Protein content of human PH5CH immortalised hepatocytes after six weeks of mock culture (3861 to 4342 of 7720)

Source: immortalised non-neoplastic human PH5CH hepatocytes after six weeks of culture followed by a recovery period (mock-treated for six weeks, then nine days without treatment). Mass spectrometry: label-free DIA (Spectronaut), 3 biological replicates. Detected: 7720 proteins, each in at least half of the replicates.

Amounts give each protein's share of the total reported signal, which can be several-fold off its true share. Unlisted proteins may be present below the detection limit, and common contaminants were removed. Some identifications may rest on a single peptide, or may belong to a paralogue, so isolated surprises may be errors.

| Rank | Gene name | Accession | Amount (ppm) |
| --- | --- | --- | --- |
| 3861 | FRYL | O94915 | 18 |
| 3862 | CHST14 | Q8NCH0 | 18 |
| 3863 | PPP1R3D | O95685 | 18 |
| 3864 | RAP1A | P62834 | 18 |
| 3865 | DCUN1D1 | Q96GG9 | 18 |
| 3866 | CYB5B | O43169 | 18 |
| 3867 | ALDH1A2 | O94788 | 18 |
| 3868 | THAP11 | Q96EK4 | 18 |
| 3869 | LZTFL1 | Q9NQ48 | 18 |
| 3870 | DDX10 | Q13206 | 18 |
| 3871 | QSOX2 | Q6ZRP7 | 18 |
| 3872 | TBC1D2B | Q9UPU7 | 18 |
| 3873 | ZNF148 | Q9UQR1 | 18 |
| 3874 | OPA3 | Q9H6K4 | 18 |
| 3875 | GUK1 | Q16774 | 18 |
| 3876 | TMEM50A | O95807 | 18 |
| 3877 | BTAF1 | O14981 | 18 |
| 3878 | FAM83H | Q6ZRV2 | 18 |
| 3879 | TRIM27 | P14373 | 18 |
| 3880 | TGS1 | Q96RS0 | 18 |
| 3881 | JAGN1 | Q8N5M9 | 18 |
| 3882 | PPIG | Q13427 | 18 |
| 3883 | ANKZF1 | Q9H8Y5 | 18 |
| 3884 | COQ10B | Q9H8M1 | 18 |
| 3885 | FZD7 | O75084 | 18 |
| 3886 | FTL | P02792 | 18 |
| 3887 | ATG16L1 | Q676U5 | 18 |
| 3888 | FRA10AC1 | Q70Z53 | 18 |
| 3889 | CHD1L | Q86WJ1 | 18 |
| 3890 | SGTB | Q96EQ0 | 18 |
| 3891 | TMEM177 | Q53S58 | 18 |
| 3892 | AKT1S1 | Q96B36 | 18 |
| 3893 | BCKDHA | P12694 | 18 |
| 3894 | MVB12A | Q96EY5 | 18 |
| 3895 | TAP1 | Q03518 | 18 |
| 3896 | GIT2 | Q14161 | 18 |
| 3897 | CTU2 | Q2VPK5 | 18 |
| 3898 | EEF2K | O00418 | 18 |
| 3899 | TTF2 | Q9UNY4 | 18 |
| 3900 | RIOK1 | Q9BRS2 | 18 |
| 3901 | FGF2 | P09038 | 18 |
| 3902 | CAMKK1 | Q8N5S9 | 18 |
| 3903 | RPIA | P49247 | 18 |
| 3904 | ATP5PF | P18859 | 18 |
| 3905 | GHDC | Q8N2G8 | 18 |
| 3906 | MGME1 | Q9BQP7 | 18 |
| 3907 | PSEN1 | P49768 | 18 |
| 3908 | SMARCD1 | Q96GM5 | 18 |
| 3909 | SPDL1 | Q96EA4 | 18 |
| 3910 | NMRAL1 | Q9HBL8 | 18 |
| 3911 | TUBGCP4 | Q9UGJ1 | 18 |
| 3912 | UBL7 | Q96S82 | 18 |
| 3913 | ACAP2 | Q15057 | 18 |
| 3914 | GNA13 | Q14344 | 18 |
| 3915 | STX10 | O60499 | 18 |
| 3916 | SPTY2D1 | Q68D10 | 18 |
| 3917 | LINC02877 | P0CE67 | 18 |
| 3918 | MLH1 | P40692 | 18 |
| 3919 | CD320 | Q9NPF0 | 18 |
| 3920 | HECTD3 | Q5T447 | 18 |
| 3921 | BACC1 | Q8IXM2 | 18 |
| 3922 | SLC5A6 | Q9Y289 | 18 |
| 3923 | CLSPN | Q9HAW4 | 18 |
| 3924 | JUND | P17535 | 18 |
| 3925 | MFSD10 | Q14728 | 18 |
| 3926 | BIRC6 | Q9NR09 | 18 |
| 3927 | MCM3AP | O60318 | 18 |
| 3928 | COL6A2 | P12110 | 18 |
| 3929 | SLC25A19 | Q9HC21 | 18 |
| 3930 | PRUNE1 | Q86TP1 | 18 |
| 3931 | KIF1C | O43896 | 18 |
| 3932 | MSH3 | P20585 | 18 |
| 3933 | MAP3K2 | Q9Y2U5 | 18 |
| 3934 | FLYWCH1 | Q4VC44 | 18 |
| 3935 | PLD1 | Q13393 | 18 |
| 3936 | AKAP13 | Q12802 | 18 |
| 3937 | ABCC1 | P33527 | 18 |
| 3938 | ROMO1 | P60602 | 18 |
| 3939 | REXO4 | Q9GZR2 | 18 |
| 3940 | RFT1 | Q96AA3 | 18 |
| 3941 | NDUFB7 | P17568 | 18 |
| 3942 | INF2 | Q27J81 | 18 |
| 3943 | HIBCH | Q6NVY1 | 18 |
| 3944 | GOLGA7 | Q7Z5G4 | 18 |
| 3945 | EXOC8 | Q8IYI6 | 18 |
| 3946 | SLC44A2 | Q8IWA5 | 18 |
| 3947 | APOBEC3B | Q9UH17 | 18 |
| 3948 | PHLDB2 | Q86SQ0 | 18 |
| 3949 | CNOT4 | O95628 | 18 |
| 3950 | OS9 | Q13438 | 18 |
| 3951 | GRIPAP1 | Q4V328 | 18 |
| 3952 | PM20D2 | Q8IYS1 | 18 |
| 3953 | GPSM1 | Q86YR5 | 18 |
| 3954 | UBE2D3 | P61077 | 18 |
| 3955 | ANKLE2 | Q86XL3 | 18 |
| 3956 | DPY19L1 | Q2PZI1 | 18 |
| 3957 | TM9SF2 | Q99805 | 18 |
| 3958 | ELP4 | Q96EB1 | 18 |
| 3959 | APBB1 | O00213 | 18 |
| 3960 | GATD3 | P0DPI2 | 18 |
| 3961 | PREP | P48147 | 18 |
| 3962 | RNF11 | Q9Y3C5 | 18 |
| 3963 | SFSWAP | Q12872 | 18 |
| 3964 | WDR76 | Q9H967 | 18 |
| 3965 | ATAT1 | Q5SQI0 | 18 |
| 3966 | PPIC | P45877 | 17 |
| 3967 | EIF4E2 | O60573 | 17 |
| 3968 | STX8 | Q9UNK0 | 17 |
| 3969 | CBX6 | O95503 | 17 |
| 3970 | TAOK2 | Q9UL54 | 17 |
| 3971 | HPS6 | Q86YV9 | 17 |
| 3972 | RAP2B | P61225 | 17 |
| 3973 | NMD3 | Q96D46 | 17 |
| 3974 | NDUFA12 | Q9UI09 | 17 |
| 3975 | DTNBP1 | Q96EV8 | 17 |
| 3976 | RPS6KA1 | Q15418 | 17 |
| 3977 | CDK17 | Q00537 | 17 |
| 3978 | RNF167 | Q9H6Y7 | 17 |
| 3979 | ATN1 | P54259 | 17 |
| 3980 | SPHK1 | Q9NYA1 | 17 |
| 3981 | PXDN | Q92626 | 17 |
| 3982 | KCTD5 | Q9NXV2 | 17 |
| 3983 | ANAPC5 | Q9UJX4 | 17 |
| 3984 | RIMOC1 | A6NDU8 | 17 |
| 3985 | CRACR2A | Q9BSW2 | 17 |
| 3986 | MCL1 | Q07820 | 17 |
| 3987 | RHPN2 | Q8IUC4 | 17 |
| 3988 | DPCD | Q9BVM2 | 17 |
| 3989 | HMMR | O75330 | 17 |
| 3990 | MLPH | Q9BV36 | 17 |
| 3991 | TBC1D24 | Q9ULP9 | 17 |
| 3992 | MORF4L1 | Q9UBU8 | 17 |
| 3993 | CEBPB | P17676 | 17 |
| 3994 | CSNK1E | P49674 | 17 |
| 3995 | WARS2 | Q9UGM6 | 17 |
| 3996 | ELP2 | Q6IA86 | 17 |
| 3997 | WDFY1 | Q8IWB7 | 17 |
| 3998 | SRGAP2 | O75044 | 17 |
| 3999 | MINK1 | Q8N4C8 | 17 |
| 4000 | VPS53 | Q5VIR6 | 17 |
| 4001 | BLOC1S1 | P78537 | 17 |
| 4002 | WASHC4 | Q2M389 | 17 |
| 4003 | TMF1 | P82094 | 17 |
| 4004 | SYNJ2BP | P57105 | 17 |
| 4005 | SDC4 | P31431 | 17 |
| 4006 | MGAT2 | Q10469 | 17 |
| 4007 | MAPK9 | P45984 | 17 |
| 4008 | SRRM1 | Q8IYB3 | 17 |
| 4009 | SMIM20 | Q8N5G0 | 17 |
| 4010 | SYP | P08247 | 17 |
| 4011 | GEMIN6 | Q8WXD5 | 17 |
| 4012 | MED25 | Q71SY5 | 17 |
| 4013 | GNL3L | Q9NVN8 | 17 |
| 4014 | VPS26B | Q4G0F5 | 17 |
| 4015 | FRAS1 | Q86XX4 | 17 |
| 4016 | ARL6IP6 | Q8N6S5 | 17 |
| 4017 | PRCC | Q92733 | 17 |
| 4018 | GNPNAT1 | Q96EK6 | 17 |
| 4019 | EFR3A | Q14156 | 17 |
| 4020 | ATG7 | O95352 | 17 |
| 4021 | SPATS2 | Q86XZ4 | 17 |
| 4022 | MPHOSPH6 | Q99547 | 17 |
| 4023 | WDR46 | O15213 | 17 |
| 4024 | STAG1 | Q8WVM7 | 17 |
| 4025 | NIPBL | Q6KC79 | 17 |
| 4026 | PARG | Q86W56 | 17 |
| 4027 | POFUT2 | Q9Y2G5 | 17 |
| 4028 | GSK3A | P49840 | 17 |
| 4029 | BOD1L1 | Q8NFC6 | 17 |
| 4030 | ELMO1 | Q92556 | 17 |
| 4031 | SCAMP2 | O15127 | 17 |
| 4032 | USP19 | O94966 | 17 |
| 4033 | USP4 | Q13107 | 17 |
| 4034 | AKT2 | P31751 | 17 |
| 4035 | DSN1 | Q9H410 | 17 |
| 4036 | NEXN | Q0ZGT2 | 17 |
| 4037 | SLC7A6 | Q92536 | 17 |
| 4038 | MRPS9 | P82933 | 17 |
| 4039 | MMACHC | Q9Y4U1 | 17 |
| 4040 | FXN | Q16595 | 17 |
| 4041 | MED4 | Q9NPJ6 | 17 |
| 4042 | CLASP2 | O75122 | 17 |
| 4043 | MED20 | Q9H944 | 17 |
| 4044 | THOC7 | Q6I9Y2 | 17 |
| 4045 | UBE2O | Q9C0C9 | 17 |
| 4046 | AAMDC | Q9H7C9 | 17 |
| 4047 | POGLUT2 | Q6UW63 | 17 |
| 4048 | MAP4K5 | Q9Y4K4 | 17 |
| 4049 | PYM1 | Q9BRP8 | 17 |
| 4050 | DNAJB4 | Q9UDY4 | 17 |
| 4051 | LRIG1 | Q96JA1 | 17 |
| 4052 | PCYOX1 | Q9UHG3 | 17 |
| 4053 | FBXW11 | Q9UKB1 | 17 |
| 4054 | EMILIN1 | Q9Y6C2 | 17 |
| 4055 | PTPN12 | Q05209 | 17 |
| 4056 | MITF | O75030 | 17 |
| 4057 | WASF1 | Q92558 | 17 |
| 4058 | OVCA2 | Q8WZ82 | 17 |
| 4059 | SMAP | O00193 | 17 |
| 4060 | VIRMA | Q69YN4 | 17 |
| 4061 | ATAD2 | Q6PL18 | 17 |
| 4062 | MICAL2 | O94851 | 17 |
| 4063 | DNAJB2 | P25686 | 17 |
| 4064 | TMEM205 | Q6UW68 | 17 |
| 4065 | L2HGDH | Q9H9P8 | 17 |
| 4066 | AMZ2 | Q86W34 | 17 |
| 4067 | TPMT | P51580 | 17 |
| 4068 | ACOX1 | Q15067 | 17 |
| 4069 | TONSL | Q96HA7 | 17 |
| 4070 | NSD3 | Q9BZ95 | 17 |
| 4071 | GTSE1 | Q9NYZ3 | 17 |
| 4072 | LRWD1 | Q9UFC0 | 17 |
| 4073 | ICMT | O60725 | 17 |
| 4074 | ETFDH | Q16134 | 17 |
| 4075 | SLC29A1 | Q99808 | 17 |
| 4076 | GJA1 | P17302 | 17 |
| 4077 | TMEM263 | Q8WUH6 | 17 |
| 4078 | WAC | Q9BTA9 | 17 |
| 4079 | NDE1 | Q9NXR1 | 17 |
| 4080 | ECH1 | Q13011 | 17 |
| 4081 | NT5E | P21589 | 17 |
| 4082 | RPS6KB1 | P23443 | 17 |
| 4083 | INTS4 | Q96HW7 | 17 |
| 4084 | ZNF185 | O15231 | 17 |
| 4085 | MRPL27 | Q9P0M9 | 17 |
| 4086 | WIPF2 | Q8TF74 | 17 |
| 4087 | TADA3 | O75528 | 17 |
| 4088 | MKLN1 | Q9UL63 | 17 |
| 4089 | WBP4 | O75554 | 17 |
| 4090 | THBS2 | P35442 | 17 |
| 4091 | SLC12A2 | P55011 | 17 |
| 4092 | C9orf78 | Q9NZ63 | 17 |
| 4093 | PPP2R5B | Q15173 | 17 |
| 4094 | DNAJC15 | Q9Y5T4 | 17 |
| 4095 | SETD3 | Q86TU7 | 17 |
| 4096 | CCNT1 | O60563 | 17 |
| 4097 | TRIM16 | O95361 | 17 |
| 4098 | MTG2 | Q9H4K7 | 17 |
| 4099 | GUSB | P08236 | 17 |
| 4100 | POLR3B | Q9NW08 | 17 |
| 4101 | FAM50B | Q9Y247 | 17 |
| 4102 | CD55 | P08174 | 17 |
| 4103 | NUDT4 | Q9NZJ9 | 17 |
| 4104 | TRMU | O75648 | 17 |
| 4105 | SOS1 | Q07889 | 17 |
| 4106 | NCS1 | P62166 | 17 |
| 4107 | CENPE | Q02224 | 17 |
| 4108 | CCDC9 | Q9Y3X0 | 17 |
| 4109 | ZMYM4 | Q5VZL5 | 16 |
| 4110 | GLE1 | Q53GS7 | 16 |
| 4111 | RING1 | Q06587 | 16 |
| 4112 | RAD1 | O60671 | 16 |
| 4113 | ATF7IP | Q6VMQ6 | 16 |
| 4114 | SPCS1 | Q9Y6A9 | 16 |
| 4115 | INPPL1 | O15357 | 16 |
| 4116 | MGMT | P16455 | 16 |
| 4117 | SIRT5 | Q9NXA8 | 16 |
| 4118 | NRBF2 | Q96F24 | 16 |
| 4119 | CASP2 | P42575 | 16 |
| 4120 | PAM16 | Q9Y3D7 | 16 |
| 4121 | NDUFA2 | O43678 | 16 |
| 4122 | DHX57 | Q6P158 | 16 |
| 4123 | CCND1 | P24385 | 16 |
| 4124 | SLC25A29 | Q8N8R3 | 16 |
| 4125 | IMPDH1 | P20839 | 16 |
| 4126 | ATM | Q13315 | 16 |
| 4127 | NKAP | Q8N5F7 | 16 |
| 4128 | NFYA | P23511 | 16 |
| 4129 | PI4KA | P42356 | 16 |
| 4130 | GPATCH8 | Q9UKJ3 | 16 |
| 4131 | RPRD1A | Q96P16 | 16 |
| 4132 | RAB33B | Q9H082 | 16 |
| 4133 | QTRT2 | Q9H974 | 16 |
| 4134 | RAB8B | Q92930 | 16 |
| 4135 | INTS8 | Q75QN2 | 16 |
| 4136 | NLRP7 | Q8WX94 | 16 |
| 4137 | EPPK1 | P58107 | 16 |
| 4138 | MPV17L2 | Q567V2 | 16 |
| 4139 | TTF1 | Q15361 | 16 |
| 4140 | CLIC6 | Q96NY7 | 16 |
| 4141 | CENPQ | Q7L2Z9 | 16 |
| 4142 | AAK1 | Q2M2I8 | 16 |
| 4143 | BAZ1A | Q9NRL2 | 16 |
| 4144 | FHIP2A | Q5W0V3 | 16 |
| 4145 | CYP24A1 | Q07973 | 16 |
| 4146 | NT5C3A | Q9H0P0 | 16 |
| 4147 | SMAD4 | Q13485 | 16 |
| 4148 | NR2F2 | P24468 | 16 |
| 4149 | JAK1 | P23458 | 16 |
| 4150 | PRR11 | Q96HE9 | 16 |
| 4151 | NMNAT1 | Q9HAN9 | 16 |
| 4152 | CASC3 | O15234 | 16 |
| 4153 | PNPLA6 | Q8IY17 | 16 |
| 4154 | CPT2 | P23786 | 16 |
| 4155 | MEAK7 | Q6P9B6 | 16 |
| 4156 | SSBP2 | P81877 | 16 |
| 4157 | SHTN1 | A0MZ66 | 16 |
| 4158 | PTAR1 | Q7Z6K3 | 16 |
| 4159 | TAB1 | Q15750 | 16 |
| 4160 | FAM133B | Q5BKY9 | 16 |
| 4161 | ANAPC7 | Q9UJX3 | 16 |
| 4162 | MRPS30 | Q9NP92 | 16 |
| 4163 | POLR3D | P05423 | 16 |
| 4164 | SUGCT | Q9HAC7 | 16 |
| 4165 | ENOPH1 | Q9UHY7 | 16 |
| 4166 | POLR3G | O15318 | 16 |
| 4167 | COL18A1 | P39060 | 16 |
| 4168 | UBE2B | P63146 | 16 |
| 4169 | SNX8 | Q9Y5X2 | 16 |
| 4170 | TRAFD1 | O14545 | 16 |
| 4171 | ATR | Q13535 | 16 |
| 4172 | C17orf75 | Q9HAS0 | 16 |
| 4173 | PRP4K | Q13523 | 16 |
| 4174 | EGLN1 | Q9GZT9 | 16 |
| 4175 | OSBPL10 | Q9BXB5 | 16 |
| 4176 | NAA30 | Q147X3 | 16 |
| 4177 | COG4 | Q9H9E3 | 16 |
| 4178 | SH3GLB2 | Q9NR46 | 16 |
| 4179 | PCCB | P05166 | 16 |
| 4180 | ZNF34 | Q8IZ26 | 16 |
| 4181 | SMG9 | Q9H0W8 | 16 |
| 4182 | MIX23 | Q4VC31 | 16 |
| 4183 | TJAP1 | Q5JTD0 | 16 |
| 4184 | PHF2 | O75151 | 16 |
| 4185 | OCRL | Q01968 | 16 |
| 4186 | RRN3 | Q9NYV6 | 16 |
| 4187 | ARID2 | Q68CP9 | 16 |
| 4188 | RAB27B | O00194 | 16 |
| 4189 | IRS1 | P35568 | 16 |
| 4190 | FAIM | Q9NVQ4 | 16 |
| 4191 | GPATCH11 | Q8N954 | 16 |
| 4192 | CDC42EP3 | Q9UKI2 | 16 |
| 4193 | MPZL1 | O95297 | 16 |
| 4194 | TOX3 | O15405 | 16 |
| 4195 | COIL | P38432 | 16 |
| 4196 | RFX1 | P22670 | 16 |
| 4197 | F11R | Q9Y624 | 16 |
| 4198 | STRBP | Q96SI9 | 16 |
| 4199 | IQGAP3 | Q86VI3 | 16 |
| 4200 | DCTD | P32321 | 16 |
| 4201 | CCDC47 | Q96A33 | 16 |
| 4202 | SMC6 | Q96SB8 | 16 |
| 4203 | TSR3 | Q9UJK0 | 16 |
| 4204 | NIP7 | Q9Y221 | 16 |
| 4205 | SREK1 | Q8WXA9 | 16 |
| 4206 | LPIN2 | Q92539 | 16 |
| 4207 | ZGPAT | Q8N5A5 | 16 |
| 4208 | ARL6IP4 | Q66PJ3 | 16 |
| 4209 | EML3 | Q32P44 | 16 |
| 4210 | CEP135 | Q66GS9 | 16 |
| 4211 | RANBP9 | Q96S59 | 16 |
| 4212 | POP4 | O95707 | 16 |
| 4213 | ISCU | Q9H1K1 | 16 |
| 4214 | GPN3 | Q9UHW5 | 16 |
| 4215 | AKAP1 | Q92667 | 16 |
| 4216 | ARMC9 | Q7Z3E5 | 16 |
| 4217 | SETDB2 | Q96T68 | 16 |
| 4218 | RPUSD2 | Q8IZ73 | 16 |
| 4219 | KRIT1 | O00522 | 16 |
| 4220 | MYO5C | Q9NQX4 | 16 |
| 4221 | USE1 | Q9NZ43 | 16 |
| 4222 | ATRX | P46100 | 16 |
| 4223 | R3HDM1 | Q15032 | 16 |
| 4224 | MED15 | Q96RN5 | 16 |
| 4225 | PRMT7 | Q9NVM4 | 16 |
| 4226 | PDF | Q9HBH1 | 16 |
| 4227 | RNF31 | Q96EP0 | 16 |
| 4228 | FSAF1 | Q8NDD1 | 16 |
| 4229 | TRIP4 | Q15650 | 16 |
| 4230 | UBIAD1 | Q9Y5Z9 | 16 |
| 4231 | BICD1 | Q96G01 | 16 |
| 4232 | ALDH3B1 | P43353 | 16 |
| 4233 | CLPP | Q16740 | 16 |
| 4234 | CDK8 | P49336 | 16 |
| 4235 | TMEM41A | Q96HV5 | 16 |
| 4236 | POU2F1 | P14859 | 16 |
| 4237 | HIRIP3 | Q9BW71 | 16 |
| 4238 | NPEPL1 | Q8NDH3 | 16 |
| 4239 | PLCB1 | Q9NQ66 | 16 |
| 4240 | SNAPC4 | Q5SXM2 | 15 |
| 4241 | NCAPG2 | Q86XI2 | 15 |
| 4242 | UBE4A | Q14139 | 15 |
| 4243 | OGFOD1 | Q8N543 | 15 |
| 4244 | METTL2A | Q96IZ6 | 15 |
| 4245 | STARD13 | Q9Y3M8 | 15 |
| 4246 | SURF1 | Q15526 | 15 |
| 4247 | ACTMAP | Q5BKX5 | 15 |
| 4248 | VPS37C | A5D8V6 | 15 |
| 4249 | GABPB1 | Q06547 | 15 |
| 4250 | CHD3 | Q12873 | 15 |
| 4251 | RPS6KA3 | P51812 | 15 |
| 4252 | CCNL1 | Q9UK58 | 15 |
| 4253 | PPP1R2 | P41236 | 15 |
| 4254 | CHURC1 | Q8WUH1 | 15 |
| 4255 | CLIP2 | Q9UDT6 | 15 |
| 4256 | ISCA1 | Q9BUE6 | 15 |
| 4257 | ARPIN | Q7Z6K5 | 15 |
| 4258 | ATP6AP2 | O75787 | 15 |
| 4259 | ISYNA1 | Q9NPH2 | 15 |
| 4260 | ARFGEF3 | Q5TH69 | 15 |
| 4261 | THOC5 | Q13769 | 15 |
| 4262 | OSBPL8 | Q9BZF1 | 15 |
| 4263 | DNAAF10 | Q96MX6 | 15 |
| 4264 | TOR1A | O14656 | 15 |
| 4265 | LRRC58 | Q96CX6 | 15 |
| 4266 | APP | P05067 | 15 |
| 4267 | LONP2 | Q86WA8 | 15 |
| 4268 | GSPT2 | Q8IYD1 | 15 |
| 4269 | LYN | P07948 | 15 |
| 4270 | RPP38 | P78345 | 15 |
| 4271 | RAC2 | P15153 | 15 |
| 4272 | CMTM7 | Q96FZ5 | 15 |
| 4273 | CENPC | Q03188 | 15 |
| 4274 | TSFM | P43897 | 15 |
| 4275 | ZNG1C/ZNG1E | Q5JTY5 | 15 |
| 4276 | RXRA | P19793 | 15 |
| 4277 | NECAP1 | Q8NC96 | 15 |
| 4278 | FMNL3 | Q8IVF7 | 15 |
| 4279 | MIER1 | Q8N108 | 15 |
| 4280 | MTRR | Q9UBK8 | 15 |
| 4281 | ERGIC2 | Q96RQ1 | 15 |
| 4282 | CCSER1 | Q9C0I3 | 15 |
| 4283 | SNTB1 | Q13884 | 15 |
| 4284 | SEMA4C | Q9C0C4 | 15 |
| 4285 | CLCN7 | P51798 | 15 |
| 4286 | ANKRD52 | Q8NB46 | 15 |
| 4287 | BABAM2 | Q9NXR7 | 15 |
| 4288 | MRPL48 | Q96GC5 | 15 |
| 4289 | ENY2 | Q9NPA8 | 15 |
| 4290 | RPAIN | Q86UA6 | 15 |
| 4291 | BUD23 | O43709 | 15 |
| 4292 | NSMCE4A | Q9NXX6 | 15 |
| 4293 | QPCTL | Q9NXS2 | 15 |
| 4294 | SCARF2 | Q96GP6 | 15 |
| 4295 | CDK5RAP3 | Q96JB5 | 15 |
| 4296 | RSBN1 | Q5VWQ0 | 15 |
| 4297 | TGOLN2 | O43493 | 15 |
| 4298 | WDR81 | Q562E7 | 15 |
| 4299 | ASAP1 | Q9ULH1 | 15 |
| 4300 | TRMT2A | Q8IZ69 | 15 |
| 4301 | PLPP3 | O14495 | 15 |
| 4302 | PPBP | P02775 | 15 |
| 4303 | SNX15 | Q9NRS6 | 15 |
| 4304 | VAMP3 | Q15836 | 15 |
| 4305 | KAT6A | Q92794 | 15 |
| 4306 | SH2D4A | Q9H788 | 15 |
| 4307 | NMT1 | P30419 | 15 |
| 4308 | GCC2 | Q8IWJ2 | 15 |
| 4309 | PBRM1 | Q86U86 | 15 |
| 4310 | INTS3 | Q68E01 | 15 |
| 4311 | PDRG1 | Q9NUG6 | 15 |
| 4312 | MCAT | Q8IVS2 | 15 |
| 4313 | SP1 | P08047 | 15 |
| 4314 | C5orf22 | Q49AR2 | 15 |
| 4315 | UCKL1 | Q9NWZ5 | 15 |
| 4316 | SMAP1 | Q8IYB5 | 15 |
| 4317 | TMBIM6 | P55061 | 15 |
| 4318 | EPS8 | Q12929 | 15 |
| 4319 | HEXA | P06865 | 15 |
| 4320 | RMI2 | Q96E14 | 15 |
| 4321 | SETD1A | O15047 | 15 |
| 4322 | STAMBPL1 | Q96FJ0 | 15 |
| 4323 | ERCC6 | P0DP91 | 15 |
| 4324 | L3HYPDH | Q96EM0 | 15 |
| 4325 | COL1A1 | P02452 | 15 |
| 4326 | POLR3K | Q9Y2Y1 | 15 |
| 4327 | RBL1 | P28749 | 15 |
| 4328 | SIRT2 | Q8IXJ6 | 15 |
| 4329 | MRS2 | Q9HD23 | 15 |
| 4330 | MRPL16 | Q9NX20 | 15 |
| 4331 | ARL15 | Q9NXU5 | 15 |
| 4332 | SCAF1 | Q9H7N4 | 15 |
| 4333 | DYNLRB1 | Q9NP97 | 15 |
| 4334 | KIF3A | Q9Y496 | 15 |
| 4335 | PSMG3 | Q9BT73 | 15 |
| 4336 | FLAD1 | Q8NFF5 | 15 |
| 4337 | BCL7C | Q8WUZ0 | 15 |
| 4338 | ZBTB10 | Q96DT7 | 15 |
| 4339 | TAF6 | P49848 | 15 |
| 4340 | BUB1 | O43683 | 15 |
| 4341 | MAP2K6 | P52564 | 15 |
| 4342 | CHCHD3 | Q9NX63 | 15 |